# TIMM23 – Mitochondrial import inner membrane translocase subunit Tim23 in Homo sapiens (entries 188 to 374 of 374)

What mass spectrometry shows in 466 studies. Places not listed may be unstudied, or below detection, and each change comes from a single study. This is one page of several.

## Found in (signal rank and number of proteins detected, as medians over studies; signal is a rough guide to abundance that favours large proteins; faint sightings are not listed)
  pericytes (Homo sapiens with Human immunodeficiency virus 1 with Severe acute respiratory syndrome coronavirus 2) [#3500 of 6500 (1 study)]
  astrocytes (Homo sapiens with Severe acute respiratory syndrome coronavirus 2) [#3200 of 5600 (1 study)]
  KM12SM cells [#3500 of 6700 (1 study)]
  LGG275 astrocytoma cells [#3200 of 5300 (1 study)]
  H460 cells [#3500 of 6500 (1 study)]
  LX-2 cells [#3700 of 7300 (2 studies, 2300 to 5200)]
  brain [#3300 of 5500 (2 studies, 2300 to 4200)]
  brain microvascular endothelial cells [#3600 of 6500 (2 studies, 3200 to 3900)]
  SNU-423 cells [#3600 of 6600 (1 study)]
  transplanted colon organoids [#3000 of 4700 (1 study)]
  MOLT-4 cells [#3100 of 5000 (1 study)]
  umbilical vein endothelial cells [#3400 of 5900 (2 studies, 2600 to 4200)]
  pericytes (Homo sapiens with Severe acute respiratory syndrome coronavirus 2) [#3600 of 6500 (1 study)]
  ovarian tumor [#4200 of 8900 (1 study)]
  gingival fibroblasts (Homo sapiens with Human alphaherpesvirus 1) [#3200 of 5200 (1 study)]
  brain organoids (Homo sapiens with Oropouche virus) [#3200 of 5200 (1 study)]
  OCI-AML3 cells [#3000 of 4300 (1 study)]
  induced neurons [#3900 of 7600 (3 studies, 2500 to 6200)]
  pancreatic cancer cells [#3600 of 6300 (3 studies, 2600 to 5300)]
  stem cell-derived cerebral organoids [#3400 of 5600 (1 study)]
  HaCaT cells (Homo sapiens with Human alphaherpesvirus 1) [#3500 of 5800 (1 study)]
  MFM223 and MDA-MB-231 cells [#3900 of 6900 (1 study)]
  cervical squamous cell carcinoma cells [#3700 of 6300 (1 study)]
  DKFZ-BT66 cells [#3500 of 5700 (1 study)]
  HLE-B3 cells [#3200 of 4600 (1 study)]
  Capan-2 cells [#3300 of 4900 (1 study)]
  AMO-1 cells [#3400 of 5300 (1 study)]
  NALM-6 cells [#4300 of 8100 (1 study)]
  fibroblasts (Homo sapiens with Murine respirovirus) [#4100 of 7300 (1 study)]
  heart left ventricle [#3900 of 6800 (2 studies, 2700 to 5100)]
  cortical organoids [#3400 of 4900 (1 study)]
  DKFZ-BT40 cells [#3600 of 5600 (1 study)]
  HFF-1 cells [#3900 of 6500 (2 studies, 1900 to 6000)]
  skin fibroblasts [#4200 of 7300 (2 studies, 2600 to 5800)]
  exocrine pancreas [#4000 of 6700 (1 study)]
  UM-UC-3 cells [#3500 of 5200 (1 study)]
  Huh7 cells (Homo sapiens with SARS coronavirus) [#3900 of 6500 (1 study)]
  HEL cells [#3700 of 5500 (1 study)]
  BT-549 cells [#4200 of 7000 (1 study)]
  colon goblet cells [#4100 of 6800 (1 study)]
  left atrium [#3700 of 5300 (1 study)]
  mammary xenograft tumor (Homo sapiens with Mus musculus) [#4600 of 8100 (1 study)]
  Ewing sarcoma xenograft tumors (Homo sapiens with Mus musculus) [#3800 of 5600 (1 study)]
  U1 cells (Homo sapiens with Human immunodeficiency virus 1) [#4100 of 6400 (1 study)]
  colorectal cancer organoids [#4100 of 6400 (1 study)]
  cancer-associated fibroblasts [#4200 of 6700 (2 studies, 4100 to 4400)]
  A431 cells [#4600 of 8000 (2 studies, 3700 to 5500)]
  telencephalic organoids [#4000 of 5900 (1 study)]
  ARPE-19 cells [#4700 of 8300 (1 study)]
  colorectal tumor [#5200 of 10000 (1 study)]
  U937 cells [#4400 of 6800 (2 studies, 4100 to 4600)]
  D283 Med cells [#5200 of 9600 (1 study)]
  BT-20 cells [#4800 of 8100 (1 study)]
  kidney cortex [#4200 of 6200 (1 study)]
  VL-17A cells [#4200 of 6100 (1 study)]
  VCaP cells [#4600 of 7100 (1 study)]
  mesangial cells [#4500 of 6800 (1 study)]
  OV81.2 cells [#4700 of 7200 (1 study)]
  HFFF2 cells [#4500 of 6700 (1 study)]
  lung [#5500 of 9800 (2 studies, 4000 to 7000)]
  placenta barrier model [#4700 of 7000 (1 study)]
  prefrontal cortex [#5400 of 8500 (1 study)]
  MCF7 and T47D cells [#5000 of 7400 (1 study)]
  synovial membrane [#4900 of 7000 (1 study)]
  BLM cells [#5100 of 7700 (1 study)]
  HFFF-TERT fibroblasts (Homo sapiens with Human betaherpesvirus 5) [#5300 of 7800 (1 study)]
  T-ALL cells [#5200 of 7500 (1 study)]
  SK-MEL-147 cells [#5400 of 8000 (1 study)]
  NCI-H1975 cells [#5500 of 7900 (1 study)]
  head and neck squamous cell carcinoma tumor [#6000 of 9200 (1 study)]
  OPM-2 cells [#5700 of 8100 (1 study)]
  kidney tubular epithelial cells [#6100 of 9200 (1 study)]

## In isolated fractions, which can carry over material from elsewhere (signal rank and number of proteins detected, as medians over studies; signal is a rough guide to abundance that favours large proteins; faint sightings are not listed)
  HEK293T cells, mitochondria [#170 of 2800 (2 studies, 170 to 180)]
  K562 cells, mitochondria insoluble fraction [#260 of 2700 (1 study)]
  HEK293F cells, microsomes [#310 of 3500 (1 study)]
  SHEP21N cells, membranes [#320 of 3200 (1 study)]
  HCT116 cells, mitochondria [#300 of 2700 (1 study)]
  SH-SY5Y cells, mitochondria [#340 of 3000 (1 study)]
  HEK293 cells, mitochondria [#570 of 4800 (4 studies, 260 to 880)]
  PC-3 cells, membranes [#580 of 4600 (1 study)]
  induced pluripotent stem cells, mitochondria-enriched membranes [#510 of 3300 (1 study)]
  HEK293 cells, polysome fractions 9-10 [#480 of 2900 (1 study)]
  K562 cells, mitochondria soluble fraction [#650 of 2200 (1 study)]
  glioblastoma cells, mitochondria-associated membranes [#1300 of 7500 (1 study)]
  rhabdomyosarcoma cells, membranes [#970 of 4500 (1 study)]
  U2OS cells, chromatin [#830 of 3100 (1 study)]
  HEK293F cells, nucleus [#1100 of 5100 (1 study)]

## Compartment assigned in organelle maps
  mitochondrion [U2OS cells, NCI-H2009 cells, NCI-H727 cells, Flp-In 293 cells, liver, HEK293 cells, SGBS adipocytes, THP-1 cells, iNeurons, iPSC-CMs, A549 cells]

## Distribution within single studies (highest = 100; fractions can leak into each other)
  SH-4 cells 100, SK-MEL-1 cells 68, G-361 cells 55, RPMI-7951 cells 43, down to A375 cells 21
  PH5CM-LTb1 cells 100, PH5CH-LTm cells 88, PLC/PRF/5 cells 84, HLE cells 82, down to SNU-387 cells 49
  fractions of MDA-MB-231 cells: motile vesicles 100, blebbisomes 87, large extracellular vesicles 45

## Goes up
  adrenal gland tissue from children | adrenocortical tumour vs normal adrenal tissue | 1.7× (n=32)
  primary B cells isolated from human peripheral blood and cultured | EBV infection (2 days) vs uninfected | 2.2× (n=3)
  primary B cells isolated from human peripheral blood and cultured | EBV infection (4 days) vs uninfected | 1.8× (n=3)
  surgically resected breast tissue from patients with triple-negative breast cancer | triple-negative breast tumor vs matched adjacent non-tumor tissue | 2.4× (n=9)
  adipocytes differentiated in culture from stromal vascular fraction cells of human subcutaneous adipose tissue | rosiglitazone vs solvent control | 4.4× (n=7)
  laser-microdissected epithelial cells from human fallopian tube lesions and high-grade serous carcinoma | invasive carcinoma vs FOXJ1-negative epithelium | 1.5× (n=6)
  day-12 induced neurons derived from human H9 embryonic stem cells | ATG12 knockout vs wild type | 1.4× (n=3)
  human induced pluripotent stem cells 201B7 vs human dermal fibroblasts HDF1388 in culture | iPSC 201B7 vs parental dermal fibroblasts | 2.6× (n=3)
  human Ff-I01 iPSCs differentiated into hepatocyte-like cells in 2D culture | day 17 of differentiation vs day 0 iPSCs | 1.6× (n=2)
  immortalized human KM155C25 skeletal muscle satellite cells | differentiation day 3 (72 h) vs proliferating myoblasts (day -1) | 1.5× (n=3)
  immortalized human KM155C25 skeletal muscle satellite cells | differentiation day 4 (96 h) vs proliferating myoblasts (day -1) | 1.6× (n=3)
  human LNCaP prostate cancer cells vs human RWPE-1 benign prostate epithelial cells | LNCaP prostate cancer cells vs benign RWPE-1 cells, both in MEM | 1.9× (n=3)
  IL-2 expanded human MAIT cells isolated from blood and cultured | stimulation (anti-CD3/CD28, IL-12, IL-18, 18 h) vs IL-2 only | 1.5× (n=4)
  human MDA-MB-231 triple-negative breast cancer cells | TR-57 (150 nM, 48 h) vs DMSO vehicle | 1.8× (n=11)
  mitochondria isolated from human MOLM-13 Cas9-expressing leukemia cells | COX4I1 sgRNA vs control sgRNA | 1.8× (n=3)
  in vitro stimulated primary human T cells | chronic vs acute stimulation at day 6 | 3.3× (n=3)
  in vitro stimulated primary human T cells | chronic vs acute stimulation at day 8 | 3.1× (n=3)
  PMA-differentiated human THP-1 macrophages stimulated with LPS and IFNγ for 3 h | 2-bromopalmitate vs DMSO vehicle | 1.5× (n=3)
  human UM-Chor1 chordoma cells expressing Cas9 | TBXT-inhibiting DARPin D4 vs control DARPin E3_5, both with non-targeting sgRNA | 2.3× (n=3)
  human UM-Chor1 chordoma cells expressing Cas9 | TBXT-inhibiting DARPin D4 vs control DARPin E3_5, both with IGFBP3 knockout | 1.9× (n=3)

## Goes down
  human 1BR3-hTERT immortalized fibroblasts | 6 Gy irradiation (48 h) vs untreated, in PBRM1 knockout cells | 1.3× (n=2)
  migrasomes purified from human 786-O renal carcinoma cells | ITM2B knockdown vs control | 2.2× (n=3)
  human A431 epidermoid carcinoma cells | gefitinib (48 h) vs untreated, both with control siRNA | 1.3× (n=3)
  human A549 cells | PR8 virus with NS1 F103/M106 infection vs mock | 2× (n=6)
  human A549-ACE2 cells | SARS-CoV-2 infection (24 h) vs uninfected | 1.4× (n=2)
  brain organoids derived from human induced pluripotent stem cells | prototypic OROV BeAn infection vs mock | quantified only in Mock (n=3)
  brain organoids derived from human induced pluripotent stem cells | novel reassortant OROV infection vs mock | 6.7× (n=3)
  human Calu-3 cells | SARS-CoV-2 infection (24 h) vs mock | 1.6× (n=3)
  human gingival fibroblasts cultured in vitro | HSV-1 infection 36 h vs 0 h | 1.5× (n=3)
  human HEK293 cells | MFN2 knockout vs wild type | 1.6× (n=5)
  human HEK293T cells | chronic heat stress 39 °C for 1 day vs 37 °C, Hsp90β knockout | 1.5× (n=3)
  human HEK293T cells | DMAC1 knockout vs wild type | 1.6× (n=3)
  AIFM1 complex size-exclusion fractions (100-200 kDa) of lysates from human HEK293T cells | AIFM1 knockout vs wild type | quantified only in Wild type (n=4)
  lysosomes purified from human HEK293T cells | LYSET knockout vs wild type | 1.7× (n=3)
  human HT29 colorectal cancer cells | PHD2 and GSTP1 double knockout vs control | 1.5× (n=3)
  human HT-29 colorectal adenocarcinoma cells | 25 µM mitragynine (24 h) vs DMSO vehicle | 3.1× (n=5)
  human HT-29 colorectal adenocarcinoma cells | 50 µM mitragynine (24 h) vs DMSO vehicle | 2.4× (n=5)
  human hiPSC-derived Ngn2-induced neurons vs human hiPSCs | Ngn2-induced neurons (18 days) vs hiPSCs | 3.8× (n=2)
  H9 human embryonic stem cells differentiating into induced neurons by NGN2 induction | day 4 vs day 0 of neuronal differentiation | 1.4× (n=2)
  H9 human embryonic stem cells differentiating into induced neurons by NGN2 induction | day 6 vs day 0 of neuronal differentiation | 1.4× (n=2)
  H9 human embryonic stem cells differentiating into induced neurons by NGN2 induction | day 8 vs day 0 of neuronal differentiation | 1.5× (n=2)
  H9 human embryonic stem cells differentiating into induced neurons by NGN2 induction | day 10 vs day 0 of neuronal differentiation | 1.4× (n=2)
  H9 human embryonic stem cells differentiating into induced neurons by NGN2 induction | day 12 vs day 0 of neuronal differentiation | 1.5× (n=2)
  human iPSC-derived cells carrying doxycycline-inducible NGN2, cultured feeder-free | day 7 of neuronal induction vs undifferentiated iPSCs | 1.6× (n=3)
  human induced pluripotent stem cells differentiated into keratinocytes in culture | day 17 of differentiation vs day 0 | 1.6× (n=5)
  human LUHMES cells differentiated towards neurons in culture | day 15 of differentiation vs day 0, wild type | 2.9× (n=3)
  human MCF10A cells | TGF-β1 (10 days) vs untreated | 1.4× (n=2)
  human MCF7 breast cancer cells | STARD7 shRNA knockdown vs control shRNA | 1.7× (n=3)
  human MDA-MB-231 breast cancer cells | palbociclib (7 days) vs DMSO, in serum-containing medium | 1.5× (n=2)
  human MDA-MB-231 breast cancer cells | palbociclib (7 days) vs DMSO, serum-free medium for the last 24 h | 1.3× (n=3)
  human MDA-MB-231 triple-negative breast cancer cells | radioresistant vs parental (radiosensitive) | 2× (n=3)
  human MOLM-14 acute myeloid leukemia cells | 100 nM crenolanib vs DMSO control | 1.4× (n=3)
  human NCI-H1944 lung adenocarcinoma cells | IFN-γ (48 h) vs no IFN-γ, both with negative control siRNA | 1.3× (n=3)
  human ReNcell neural stem cells differentiated into neurons | day 3 vs day 0 of neuronal induction, 2D culture | 1.8× (n=2)
  human ReNcell neural stem cells differentiated into neurons | day 8 vs day 0 of neuronal induction, 2D culture | 2× (n=2)
  human ReNcell neural stem cells differentiated into neurons | day 18 vs day 0 of neuronal induction, 2D culture | 1.6× (n=2)
  human ReNcell neural stem cells differentiated into neurons | day 8 vs day 0 of neuronal induction, 3D culture | 1.4× (n=2)
  human ReNcell neural stem cells differentiated into neurons | day 18 vs day 0 of neuronal induction, 3D culture | 1.5× (n=2)
  human SK-ES-1 Ewing sarcoma cells with doxycycline-inducible EWSR1-FLI1 shRNA | doxycycline-induced EWSR1-FLI1 knockdown vs untreated | 3.4× (n=3)
  human SK-HEP-1 hepatocellular carcinoma cells | 3D culture vs 2D culture | 1.6× (n=4)
  intact dorsal forebrain-enriched telencephalic organoids grown from human H9 embryonic stem cells | day 120 vs day 90 | 1.3× (n=3)
  post-mortem middle temporal lobe grey matter from human donors | early-onset Alzheimer's disease vs age-matched cognitively unimpaired younger controls | 1.5× (n=11)
  human U1 promonocytic cells latently infected with HIV-1 | DON vs untreated | 1.3× (n=3)
  human U1 promonocytic cells latently infected with HIV-1 | DON plus prostratin vs untreated | 1.3× (n=3)

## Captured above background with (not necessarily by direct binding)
  anti-FLAG pull-downs from human AC16 cardiomyocytes | FLAG-PLIN5 pull-down vs FLAG-β-Gal pull-down | 3× (n=3)
  anti-FLAG pull-downs from human BT-12 atypical teratoid rhabdoid tumor cells | 3xFLAG-AMBRA1 pull-down vs 3xFLAG alone | 2.7× (n=5)
  anti-FLAG pull-downs from human BT-16 atypical teratoid rhabdoid tumor cells | 3xFLAG-AMBRA1 pull-down vs 3xFLAG alone | 2.1× (n=5)
  anti-FLAG pull-downs from human CHLA-06 atypical teratoid rhabdoid tumor cells | 3xFLAG-AMBRA1 pull-down vs 3xFLAG alone, both with pevonedistat | 2× (n=5)
  streptavidin pull-downs of mitochondrial fractions from human cultured cells expressing TurboID (BF) fusions | NDUFA9 pull-down vs mitochondrial-targeted control, empty vector, DMSO | 2.8× (n=3)
  streptavidin pull-downs of mitochondrial fractions from human cultured cells expressing TurboID (BF) fusions | ATP5A pull-down vs mitochondrial-targeted control, empty vector, DMSO | 2.2× (n=3)
  anti-FLAG pull-downs from human HaCaT keratinocytes expressing FLAG-tagged dengue virus envelope protein | wild-type envelope pull-down vs control pull-down | 9.3× (n=3)
  anti-FLAG pull-downs from human HaCaT keratinocytes expressing FLAG-tagged dengue virus envelope protein | E273T envelope pull-down vs control pull-down | 14× (n=3)
  Sec61b pull-downs from human HEK293 cells | wild-type Sec61b pull-down with ER stress-inducing drug vs control pull-down | 3.2× (n=2)
  anti-FLAG pull-downs from human Flp-In T-REx HEK293 cells inducibly expressing V5-FLAG-tagged GCase or empty vector | wild-type GCase pull-down vs empty vector control | 28× (n=2)
  anti-FLAG pull-downs from human Flp-In T-REx HEK293 cells inducibly expressing V5-FLAG-tagged GCase or empty vector | E326K GCase pull-down vs empty vector control | 22× (n=2)
  anti-FLAG pull-downs from human Flp-In T-REx HEK293 cells inducibly expressing V5-FLAG-tagged GCase or empty vector | L444P GCase pull-down vs empty vector control | 17× (n=2)
  anti-FLAG pull-downs from human HEK293 cells | COX4-FLAG pull-down vs untagged control | quantified only in COX4-FLAG WT (n=3)
  anti-FLAG pull-downs from human HEK-293 cells | full-length MAGOH pull-down vs anti-FLAG control | quantified only in MAGOH full length (n=3)
  pull-downs from human HEK293 cells | MBP-TTC33 pull-down vs empty-vector control | 2.3× (n=2)
  antibody-guided proximity-labeling pull-downs from human HEK293T cells | anti-SSBP1 antibody vs control IgG | quantified only in SSBP1 antibody (n=3)
  Halo-tag affinity purifications from transiently transfected human 293T cells | Halo-SAP25 del110-119 pull-down vs Halo alone | quantified only in SAP25 del110-119 (n=3)
  Af1521 macrodomain pull-downs from human HEK293T cells expressing YFP-PARP14 vs empty control-bead pull-downs from human HEK293T cells expressing YFP-PARP14 | Af1521 beads vs empty beads, with macrodomain 1 mutant PARP14 expressed | quantified only in MD1 Af1521 (n=5, technical repeats)
  anti-FLAG pull-downs from mitochondria of human HEK293T cells | TOMM22-FLAG pull-down vs empty vector pull-down | 4.8× (n=4)
  anti-FLAG pull-downs from human Huh7 cells expressing FLAG-tagged dengue virus envelope protein | wild-type envelope pull-down vs control pull-down | 29× (n=3)
  anti-FLAG pull-downs from human Huh7 cells expressing FLAG-tagged dengue virus envelope protein | E273T envelope pull-down vs control pull-down | 29× (n=3)
  streptavidin pull-downs from human cells with doxycycline-induced NRAS Q61R expression after 14 days of senescence induction | 673A-Ald probe pull-down vs DMSO no-probe control | quantified only in 673A-Ald probe (n=4)
  biotin-azide Neutravidin pull-downs of photo-crosslinked probe-labelled proteins from human SJSA-1 cells | OP-1 probe (10 µM) vs null probe (20 µM) | 3× (n=4)
  biotin-azide Neutravidin pull-downs of photo-crosslinked probe-labelled proteins from human SJSA-1 cells | PP-2 probe (5 µM) vs null probe (20 µM) | 6.7× (n=4)
  biotin-neutravidin enrichments of photo-crosslinked, clicked proteins from human SJSA-1 osteosarcoma cells | probe PP-2 vs parent compound without probe | quantified only in probe (n=4)
  anti-Flag pull-downs from human SW620 colorectal cancer cells | SLAP-Flag pull-down vs control pull-down | 7× (n=3)
  anti-GFP pull-downs from human U2OS cells | GFP-VPS4a pull-down vs GFP control pull-down | 5.7× (n=3)

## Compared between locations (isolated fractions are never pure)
  Homo sapiens HEK293F cells | nuclear fraction vs cytoplasmic fraction | 3.9× higher (n=4)
  extracellular vesicles from human MDA-MB-231 breast cancer cells | MoVes vs small EVs | quantified only in MoVes (n=3)
  Homo sapiens | hSYN1::dTomato+ neurons vs SOX2::EGFP+ progenitors at day 60 | 1.3× higher (n=3)
  Homo sapiens | hSYN1::dTomato+ neurons vs SOX2::EGFP+ progenitors at day 90 | 1.6× higher (n=3)
  Homo sapiens | hSYN1::dTomato+ neurons vs SOX2::EGFP+ progenitors at day 120 | 1.5× higher (n=3)